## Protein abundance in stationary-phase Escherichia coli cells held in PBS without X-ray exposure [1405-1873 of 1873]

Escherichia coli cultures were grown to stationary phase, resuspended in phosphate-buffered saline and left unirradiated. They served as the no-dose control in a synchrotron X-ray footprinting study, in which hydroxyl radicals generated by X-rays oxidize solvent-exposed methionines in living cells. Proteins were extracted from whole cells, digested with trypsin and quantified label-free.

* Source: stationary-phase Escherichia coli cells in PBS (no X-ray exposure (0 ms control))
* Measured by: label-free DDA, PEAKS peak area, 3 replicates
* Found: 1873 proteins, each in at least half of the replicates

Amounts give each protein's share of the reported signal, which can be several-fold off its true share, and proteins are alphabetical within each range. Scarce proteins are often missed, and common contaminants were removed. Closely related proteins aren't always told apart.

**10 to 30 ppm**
* amiC, N-acetylmuramoyl-L-alanine amidase AmiC
* amiD, N-acetylmuramoyl-L-alanine amidase AmiD
* araB, Ribulokinase
* artQ, Arginine ABC transporter permease protein ArtQ
* astA, Arginine N-succinyltransferase
* avtA, Valine--pyruvate aminotransferase
* birA, Bifunctional ligase/repressor BirA
* bisC, Biotin sulfoxide reductase
* coaD, Phosphopantetheine adenylyltransferase
* cpxP, Periplasmic protein CpxP
* cutC, PF03932 family protein CutC
* cyaY, Iron-sulfur cluster assembly protein CyaY
* cysD, Sulfate adenylyltransferase subunit 2
* cysG, Siroheme synthase
* cytR, HTH-type transcriptional repressor CytR
* dauA, C4-dicarboxylic acid transporter DauA
* dcuC, Anaerobic C4-dicarboxylate transporter DcuC
* deoR, Deoxyribose operon repressor
* dgoR, Galactonate operon transcriptional repressor
* dicA, HTH-type transcriptional regulator DicA
* dnaC, Replicative helicase loader DnaC
* dnaE, DNA polymerase III subunit alpha
* dsbB, Disulfide bond formation protein B
* dsbG, Thiol:disulfide interchange protein DsbG
* evgS, Sensor protein EvgS
* exbB, Biopolymer transport protein ExbB
* fadJ, Fatty acid oxidation complex subunit alpha
* fdhD, Sulfur carrier protein FdhD
* feaB, Phenylacetaldehyde dehydrogenase
* fetA, Probable iron export ATP-binding protein FetA
* fnr, Fumarate and nitrate reduction regulatory protein
* fxsA, UPF0716 protein FxsA
* gadE, Transcriptional regulator GadE
* galR, HTH-type transcriptional regulator GalR
* glnP, Glutamine transport system permease protein GlnP
* glsA1, Glutaminase 1
* gmhB, D-glycero-beta-D-manno-heptose-1,7-bisphosphate 7-phosphatase
* gnsA, Protein GnsA
* gsiA, Glutathione import ATP-binding protein GsiA
* gudD, Glucarate dehydratase
* hdfR, HTH-type transcriptional regulator HdfR
* hemD, Uroporphyrinogen-III synthase
* hexR, HTH-type transcriptional regulator HexR
* hmp, Flavohemoprotein
* hscA, Chaperone protein HscA
* hslJ, Heat shock protein HslJ
* hyaC, Probable Ni/Fe-hydrogenase 1 B-type cytochrome subunit
* hyaF, Hydrogenase-1 operon protein HyaF
* hybD, Hydrogenase 2 maturation protease
* hycI, Hydrogenase 3 maturation protease
* hypE, Carbamoyl dehydratase HypE
* idi, Isopentenyl-diphosphate Delta-isomerase
* ilvA, L-threonine dehydratase biosynthetic IlvA
* iraP, Anti-adapter protein IraP
* ispB, Octaprenyl diphosphate synthase
* ispF, 2-C-methyl-D-erythritol 2,4-cyclodiphosphate synthase
* lapB, Lipopolysaccharide assembly protein B
* ldcA, Murein tetrapeptide carboxypeptidase
* lgt, Phosphatidylglycerol--prolipoprotein diacylglyceryl transferase
* lptC, Lipopolysaccharide export system protein LptC
* lptF, Lipopolysaccharide export system permease protein LptF
* lpxL, Lipid A biosynthesis lauroyltransferase
* lrhA, Probable HTH-type transcriptional regulator LrhA
* lsrB, Autoinducer 2-binding protein LsrB
* macA, Macrolide export protein MacA
* malY, Protein MalY
* matP, Macrodomain Ter protein
* mazG, Nucleoside triphosphate pyrophosphohydrolase
* mdtK, Multidrug resistance protein MdtK
* menC, o-succinylbenzoate synthase
* menD, 2-succinyl-5-enolpyruvyl-6-hydroxy-3-cyclohexene-1-carboxylate synthase
* menF, Isochorismate synthase MenF
* metC, Cystathionine beta-lyase MetC
* mglC, Galactose/methyl galactoside import permease protein MglC
* miaA, tRNA dimethylallyltransferase
* mltC, Membrane-bound lytic murein transglycosylase C
* moaE, Molybdopterin synthase catalytic subunit
* moeB, Molybdopterin-synthase adenylyltransferase
* mraZ, Transcriptional regulator MraZ
* mtlR, Mannitol operon repressor
* murQ, N-acetylmuramic acid 6-phosphate etherase
* napA, Periplasmic nitrate reductase
* narJ, Nitrate reductase molybdenum cofactor assembly chaperone NarJ
* nfo, Probable endonuclease 4
* nlpI, Lipoprotein NlpI
* nudL, Uncharacterized Nudix hydrolase NudL
* paaX, Transcriptional repressor PaaX
* panE, 2-dehydropantoate 2-reductase
* pdeK, Probable cyclic di-GMP phosphodiesterase PdeK
* pdhR, Pyruvate dehydrogenase complex repressor
* pdxK, Pyridoxine/pyridoxal/pyridoxamine kinase
* pheT, Phenylalanine--tRNA ligase beta subunit
* ppiA, Peptidyl-prolyl cis-trans isomerase A
* prkB, Probable phosphoribulokinase
* prmA, Ribosomal protein L11 methyltransferase
* psiF, Phosphate starvation-inducible protein PsiF
* pxpB, 5-oxoprolinase subunit B
* radD, Putative DNA repair helicase RadD
* relB, Antitoxin RelB
* rffG, dTDP-glucose 4,6-dehydratase 2
* ribF, Bifunctional riboflavin kinase/FMN adenylyltransferase
* rimL, Ribosomal-protein-serine acetyltransferase
* rluF, Dual-specificity RNA pseudouridine synthase RluF
* rnpA, Ribonuclease P protein component
* rnt, Ribonuclease T
* rsmE, Ribosomal RNA small subunit methyltransferase E
* ruvA, Holliday junction branch migration complex subunit RuvA
* sapF, Peptide transport system ATP-binding protein SapF
* sbcB, Exodeoxyribonuclease I
* sseB, Protein SseB
* tcyN, L-cystine transport system ATP-binding protein TcyN
* tdk, Thymidine kinase
* topB, DNA topoisomerase 3
* trxC, Thioredoxin 2
* tsaC, Threonylcarbamoyl-AMP synthase
* ttcA, tRNA-cytidine(32) 2-sulfurtransferase
* ugpQ, Glycerophosphodiester phosphodiesterase, cytoplasmic
* uidA, Beta-glucuronidase
* uvrY, Response regulator UvrY
* yaiW, Uncharacterized protein YaiW
* ybjD, Uncharacterized protein YbjD
* ybjS, Uncharacterized protein YbjS
* yceI, Protein YceI
* ydeJ, Protein YdeJ
* ydfH, Uncharacterized HTH-type transcriptional regulator YdfH
* ydjF, Uncharacterized HTH-type transcriptional regulator YdjF
* yeaO, Uncharacterized protein YeaO
* yecF, Uncharacterized protein YecF
* yegS, Probable lipid kinase YegS
* yehX, Glycine betaine uptake system ATP-binding protein YehX
* yeiE, Uncharacterized HTH-type transcriptional regulator YeiE
* yeiG, S-formylglutathione hydrolase YeiG
* yeiR, Zinc chaperone YeiR
* ygaP, Thiosulfate sulfurtransferase YgaP
* ygeA, Broad specificity amino-acid racemase YgeA
* ygeR, Uncharacterized lipoprotein YgeR
* ygiS, Probable deoxycholate-binding periplasmic protein YgiS
* yhdE, dTTP/UTP pyrophosphatase
* yiaJ, DNA-binding transcriptional repressor YiaJ
* yigA, Uncharacterized protein YigA
* ynfE, Putative dimethyl sulfoxide reductase chain YnfE
* ynfG, Probable anaerobic dimethyl sulfoxide reductase chain YnfG
* yqeG, Inner membrane transport protein YqeG
* yqjH, NADPH-dependent ferric-chelate reductase
* yrfF, Putative membrane protein IgaA homolog
* ytfB, Cell division protein YtfB

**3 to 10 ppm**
* aas, Bifunctional protein Aas
* acpS, Holo-[acyl-carrier-protein] synthase
* agaR, Putative aga operon transcriptional repressor
* agaV, N-acetylgalactosamine-specific phosphotransferase enzyme IIB component 2
* allE, (S)-ureidoglycine aminohydrolase
* alsA, D-allose import ATP-binding protein AlsA
* ampD, 1,6-anhydro-N-acetylmuramyl-L-alanine amidase AmpD
* ampE, Protein AmpE
* anmK, Anhydro-N-acetylmuramic acid kinase
* argD, Acetylornithine/succinyldiaminopimelate aminotransferase
* aroL, Shikimate kinase 2
* aroM, Protein AroM
* atoC, Regulatory protein AtoC
* btsR, Transcriptional regulatory protein BtsR
* btuR, Corrinoid adenosyltransferase
* cdh, CDP-diacylglycerol pyrophosphatase
* chbB, PTS system N,N'-diacetylchitobiose-specific EIIB component
* clcA, H(+)/Cl(-) exchange transporter ClcA
* clsB, Cardiolipin synthase B
* cmoB, tRNA U34 carboxymethyltransferase
* coaE, Dephospho-CoA kinase
* cobS, Adenosylcobinamide-GDP ribazoletransferase
* cpdA, 3',5'-cyclic adenosine monophosphate phosphodiesterase CpdA
* csdA, Cysteine desulfurase CsdA
* csdE, Sulfur acceptor protein CsdE
* csqR, HTH-type transcriptional repressor CsqR
* csrA, Translational regulator CsrA
* cueR, HTH-type transcriptional regulator CueR
* cutA, Divalent-cation tolerance protein CutA
* cysA, Sulfate/thiosulfate import ATP-binding protein CysA
* cysC, Adenylyl-sulfate kinase
* dgt, Deoxyguanosinetriphosphate triphosphohydrolase
* dinJ, Antitoxin DinJ
* dmlR, HTH-type transcriptional regulator DmlR
* dnaG, DNA primase
* dnaT, Replication restart protein DnaT
* dppD, Dipeptide transport ATP-binding protein DppD
* dtd, D-aminoacyl-tRNA deacylase
* ebgR, HTH-type transcriptional regulator EbgR
* emtA, Endo-type membrane-bound lytic murein transglycosylase A
* envC, Murein hydrolase activator EnvC
* epmA, Elongation factor P--(R)-beta-lysine ligase
* eutM, Bacterial microcompartment shell protein EutM
* fetB, Probable iron export permease protein FetB
* folB, Dihydroneopterin aldolase
* folM, Dihydromonapterin reductase
* frlR, Probable fructoselysine utilization operon transcriptional repressor
* fsaA, Fructose-6-phosphate aldolase 1
* fsaB, Fructose-6-phosphate aldolase 2
* gadX, HTH-type transcriptional regulator GadX
* gcvA, Glycine cleavage system transcriptional activator
* glgX, Glycogen debranching enzyme
* glrR, Transcriptional regulatory protein GlrR
* gltL, Glutamate/aspartate import ATP-binding protein GltL
* gltS, Sodium/glutamate symporter
* gntR, HTH-type transcriptional regulator GntR
* greB, Transcription elongation factor GreB
* gsiD, Glutathione transport system permease protein GsiD
* hlyE, Hemolysin E, chromosomal
* holA, DNA polymerase III subunit delta
* holC, DNA polymerase III subunit chi
* hrpB, ATP-dependent RNA helicase HrpB
* hscB, Co-chaperone protein HscB
* iaaA, Isoaspartyl peptidase
* iscX, Protein IscX
* ispD, 2-C-methyl-D-erythritol 4-phosphate cytidylyltransferase
* kdpD, Sensor protein KdpD
* kefC, Glutathione-regulated potassium-efflux system protein KefC
* kup, Low affinity potassium transport system protein Kup
* lacI, Lactose operon repressor
* leuB, 3-isopropylmalate dehydrogenase
* leuD, 3-isopropylmalate dehydratase small subunit
* lipB, Octanoyltransferase
* lsrG, (4S)-4-hydroxy-5-phosphonooxypentane-2,3-dione isomerase
* lysP, Lysine-specific permease LysP
* mcrB, Type IV methyl-directed restriction enzyme EcoKMcrB subunit
* mdtA, Multidrug resistance protein MdtA
* metE, 5-methyltetrahydropteroyltriglutamate--homocysteine methyltransferase
* mhpR, DNA-binding transcriptional activator MhpR
* minC, Probable septum site-determining protein MinC
* mlaE, Intermembrane phospholipid transport system permease protein MlaE
* mlc, DNA-binding transcriptional repressor Mlc
* mltG, Endolytic murein transglycosylase
* mntR, Transcriptional regulator MntR
* moaD, Molybdopterin synthase sulfur carrier subunit
* mpaA, Murein peptide amidase A
* mtr, Tryptophan-specific transport protein
* murI, Glutamate racemase
* nadK, NAD kinase
* nagK, N-acetyl-D-glucosamine kinase
* nei, Endonuclease 8
* nirB, Nitrite reductase (NADH) large subunit
* nrdG, Anaerobic ribonucleoside-triphosphate reductase-activating protein
* nudK, GDP-mannose pyrophosphatase
* oppD, Oligopeptide transport ATP-binding protein OppD
* paaY, Phenylacetic acid degradation protein PaaY
* pabB, Aminodeoxychorismate synthase component 1
* pabC, Aminodeoxychorismate lyase
* paeA, Polyamine export protein
* patA, Putrescine aminotransferase
* pcm, Protein-L-isoaspartate O-methyltransferase
* pdeA, Probable cyclic di-GMP phosphodiesterase PdeA
* pdxY, Pyridoxal kinase PdxY
* pgpC, Phosphatidylglycerophosphatase C
* phoB, Phosphate regulon transcriptional regulatory protein PhoB
* phoQ, Sensor protein PhoQ
* phrB, Deoxyribodipyrimidine photo-lyase
* pldB, Lysophospholipase L2
* plsX, Phosphate acyltransferase
* pncA, Nicotinamidase
* potF, Putrescine-binding periplasmic protein PotF
* ppsR, Phosphoenolpyruvate synthase regulatory protein
* prlF, Antitoxin PrlF
* pxpA, 5-oxoprolinase subunit A
* queD, 6-carboxy-5,6,7,8-tetrahydropterin synthase
* racR, DNA-binding transcriptional repressor RacR
* rarA, Replication-associated recombination protein A
* ratA, Ribosome association toxin RatA
* rbbA, Ribosome-associated ATPase
* rbn, Ribonuclease BN
* rdsA, Ribosomal RNA dihydrouridine synthase
* recD, RecBCD enzyme subunit RecD
* recG, ATP-dependent DNA helicase RecG
* recJ, Single-stranded-DNA-specific exonuclease RecJ
* recR, Recombination protein RecR
* rfaH, Transcription antitermination protein RfaH
* rffH, Glucose-1-phosphate thymidylyltransferase 2
* rhlE, ATP-dependent RNA helicase RhlE
* ribB, 3,4-dihydroxy-2-butanone 4-phosphate synthase
* rlhA, 23S rRNA 5-hydroxycytidine C2501 synthase
* rlmG, Ribosomal RNA large subunit methyltransferase G
* rluE, Ribosomal large subunit pseudouridine synthase E
* rpsF, Small ribosomal subunit protein bS6
* rseA, Anti-sigma-E factor RseA
* rsmD, Ribosomal RNA small subunit methyltransferase D
* rsmJ, Ribosomal RNA small subunit methyltransferase J
* rssA, NTE family protein RssA
* ruvB, Holliday junction branch migration complex subunit RuvB
* sad, Succinate semialdehyde dehydrogenase [NAD(P)+] Sad
* sapD, Peptide transport system ATP-binding protein SapD
* sbcC, Nuclease SbcCD subunit C
* sbp, Sulfate-binding protein
* sdhC, Succinate dehydrogenase cytochrome b556 subunit
* sfsA, Sugar fermentation stimulation protein A
* slmA, Nucleoid occlusion factor SlmA
* smrB, Ribosome rescue factor SmrB
* srkA, Stress response kinase A
* srlR, Glucitol operon repressor
* sufE, Cysteine desulfuration protein SufE
* tatC, Sec-independent protein translocase protein TatC
* tdcD, Propionate kinase
* tesA, Thioesterase 1/protease 1/lysophospholipase L1
* tolA, Tol-Pal system protein TolA
* treF, Cytoplasmic trehalase
* trmL, tRNA (cytidine(34)-2'-O)-methyltransferase
* trpB, Tryptophan synthase beta chain
* truA, tRNA pseudouridine synthase A
* truD, tRNA pseudouridine synthase D
* tusD, Sulfurtransferase TusD
* ubiC, Chorismate pyruvate-lyase
* uhpA, Transcriptional regulatory protein UhpA
* uidR, HTH-type transcriptional regulator UidR
* ulaR, HTH-type transcriptional regulator UlaR
* uvrC, UvrABC system protein C
* waaA, 3-deoxy-D-manno-octulosonic acid transferase
* waaB, Lipopolysaccharide 1,6-galactosyltransferase
* waaC, Lipopolysaccharide heptosyltransferase 1
* waaG, Lipopolysaccharide glucosyltransferase WaaG
* waaJ, Lipopolysaccharide 1,2-glucosyltransferase
* waaQ, Lipopolysaccharide heptosyltransferase 3
* wecG, UDP-N-acetyl-D-mannosaminuronic acid transferase
* xni, Flap endonuclease Xni
* xylB, Xylulose kinase
* yacG, DNA gyrase inhibitor YacG
* yafD, UPF0294 protein YafD
* yafJ, Putative glutamine amidotransferase YafJ
* yajI, Uncharacterized lipoprotein YajI
* ybaA, Uncharacterized protein YbaA
* ybbP, Uncharacterized ABC transporter permease YbbP
* ybhA, Pyridoxal phosphate phosphatase YbhA
* ybhK, Putative gluconeogenesis factor
* ybhP, Uncharacterized protein YbhP
* ybiV, Sugar phosphatase YbiV
* ybjI, 5-amino-6-(5-phospho-D-ribitylamino)uracil phosphatase YbjI
* ybjL, Putative transport protein YbjL
* ybjT, Putative NAD(P)-binding protein YbjT
* yceM, Putative oxidoreductase YceM
* ycfH, Uncharacterized metal-dependent hydrolase YcfH
* yciA, Acyl-CoA thioester hydrolase YciA
* yciW, Uncharacterized protein YciW
* ycjY, Uncharacterized protein YcjY
* yddE, Uncharacterized isomerase YddE
* yddH, Uncharacterized protein YddH
* ydhJ, Uncharacterized protein YdhJ
* ydiK, Putative transport protein YdiK
* yeaE, Methylglyoxal reductase YeaE
* yecM, Protein YecM
* yedE, Probable transporter YedE
* yegH, UPF0053 protein YegH
* yehS, Uncharacterized protein YehS
* yfbR, 5'-deoxynucleotidase YfbR
* yfjD, UPF0053 inner membrane protein YfjD
* ygfF, Uncharacterized oxidoreductase YgfF
* yhdP, Intermembrane phospholipid transporter YhdP
* yhfG, Uncharacterized protein YhfG
* yhfK, Uncharacterized protein YhfK
* yibA, Protein YibA
* yibQ, Uncharacterized protein YibQ
* yidQ, Uncharacterized protein YidQ
* yigI, Medium/long-chain acyl-CoA thioesterase YigI
* yiiQ, Uncharacterized protein YiiQ
* yjbB, Putative inorganic phosphate export protein YjbB
* yjcE, Uncharacterized Na(+)/H(+) exchanger YjcE
* yjdI, Uncharacterized protein YjdI
* yjfP, Esterase YjfP
* yjgM, Uncharacterized N-acetyltransferase YjgM
* yjhG, D-xylonate dehydratase YjhG
* yjiE, HTH-type transcriptional regulator YjiE
* yjiN, Uncharacterized protein YjiN
* yjjA, Uncharacterized protein YjjA
* ylaC, Inner membrane protein YlaC
* ymjA, Uncharacterized protein YmjA
* ynaI, Low conductance mechanosensitive channel YnaI
* yniB, Uncharacterized protein YniB
* ynjB, Protein YnjB
* yoaC, Uncharacterized protein YoaC
* yoaE, UPF0053 inner membrane protein YoaE
* yoaF, Uncharacterized protein YoaF
* ypdB, Transcriptional regulatory protein YpdB
* yqjI, Transcriptional regulator YqjI
* ytfJ, Uncharacterized protein YtfJ
* znuA, High-affinity zinc uptake system protein ZnuA

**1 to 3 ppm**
* adiA, Biodegradative arginine decarboxylase
* appY, HTH-type transcriptional regulator AppY
* artJ, ABC transporter arginine-binding protein 1
* artM, Arginine ABC transporter permease protein ArtM
* ascG, HTH-type transcriptional regulator AscG
* astB, N-succinylarginine dihydrolase
* baeS, Signal transduction histidine-protein kinase BaeS
* barA, Signal transduction histidine-protein kinase BarA
* bioH, Pimeloyl-[acyl-carrier protein] methyl ester esterase
* ccmE, Cytochrome c-type biogenesis protein CcmE
* ccmH, Cytochrome c-type biogenesis protein CcmH
* cecR, HTH-type transcriptional dual regulator CecR
* cobB, NAD-dependent protein deacylase
* cobT, Nicotinate-nucleotide--dimethylbenzimidazole phosphoribosyltransferase
* cyaA, Adenylate cyclase
* dcm, DNA-cytosine methyltransferase
* dgcJ, Probable diguanylate cyclase DgcJ
* dgcM, Diguanylate cyclase DgcM
* dosC, Diguanylate cyclase DosC
* elyC, Envelope biogenesis factor ElyC
* entB, Enterobactin synthase component B
* eptB, Kdo(2)-lipid A phosphoethanolamine 7''-transferase
* fhlA, Formate hydrogenlyase transcriptional activator FhlA
* fieF, Cation-efflux pump FieF
* frlB, Fructoselysine 6-phosphate deglycase
* galS, HTH-type transcriptional regulator GalS
* glnL, Sensory histidine kinase/phosphatase NtrB
* glsA2, Glutaminase 2
* gntT, High-affinity gluconate transporter
* hemW, Heme chaperone HemW
* holD, DNA polymerase III subunit psi
* leuA, 2-isopropylmalate synthase
* lysA, Diaminopimelate decarboxylase
* malZ, Maltodextrin glucosidase
* manY, PTS system mannose-specific EIIC component
* mnmC, tRNA 5-methylaminomethyl-2-thiouridine biosynthesis bifunctional protein MnmC
* nanM, N-acetylneuraminate epimerase
* narX, Nitrate/nitrite sensor protein NarX
* nhaP2, K(+)/H(+) antiporter NhaP2
* nrfA, Cytochrome c-552
* ogt, Methylated-DNA--protein-cysteine methyltransferase
* oppF, Oligopeptide transport ATP-binding protein OppF
* priA, Replication restart protein PriA
* qorB, Quinone oxidoreductase 2
* rlmA, 23S rRNA (guanine(745)-N(1))-methyltransferase
* rlmH, Ribosomal RNA large subunit methyltransferase H
* rnk, Regulator of nucleoside diphosphate kinase
* rssB, Regulator of RpoS
* selU, tRNA 2-selenouridine synthase
* surE, 5'/3'-nucleotidase SurE
* tadA, tRNA-specific adenosine deaminase
* tcdA, tRNA threonylcarbamoyladenosine dehydratase
* treR, HTH-type transcriptional regulator TreR
* ulaD, 3-keto-L-gulonate-6-phosphate decarboxylase UlaD
* uxuR, Uxu operon transcriptional regulator
* waaP, Lipopolysaccharide core heptose(I) kinase WaaP
* waaS, Lipopolysaccharide core biosynthesis protein WaaS
* wecF, TDP-N-acetylfucosamine:lipid II N-acetylfucosaminyltransferase
* xylA, Xylose isomerase
* yaiI, UPF0178 protein YaiI
* ybfE, Uncharacterized protein YbfE
* ybhF, Probable multidrug ABC transporter ATP-binding protein YbhF
* ycgN, UPF0260 protein YcgN
* ydcT, Uncharacterized ABC transporter ATP-binding protein YdcT
* yfhH, Uncharacterized HTH-type transcriptional regulator YfhH
* ygbI, Uncharacterized HTH-type transcriptional regulator YgbI
* yiaG, Uncharacterized HTH-type transcriptional regulator YiaG
* yihT, Sulfofructosephosphate aldolase
* yobH, Uncharacterized protein YobH
* yqgF, Putative pre-16S rRNA nuclease
* yqiA, Esterase YqiA

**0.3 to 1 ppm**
* bcsC, Cellulose synthase operon protein C
* bdcR, HTH-type transcriptional repressor BdcR
* ccp, Cytochrome c peroxidase Ccp
* cirA, Colicin I receptor
* comR, HTH-type transcriptional repressor ComR
* dbpA, ATP-dependent RNA helicase DbpA
* holB, DNA polymerase III subunit delta'
* insL1, Putative transposase InsL for insertion sequence element IS186A
* insL2, Putative transposase InsL for insertion sequence element IS186B
* insL3, Putative transposase InsL for insertion sequence element IS186C
* nemR, HTH-type transcriptional repressor NemR
* P11901, Transposase for insertion sequence element IS421
* pqqU, Pyrroloquinoline quinone transporter
* prmC, Release factor glutamine methyltransferase
* rstB, Sensor protein RstB
* smp, Protein Smp
* tcyL, L-cystine transport system permease protein TcyL
* ydbH, Probable phospholipid transport protein YdbH
* ytjB, Probable inner membrane protein Smp

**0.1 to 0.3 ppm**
* yncG, Uncharacterized GST-like protein YncG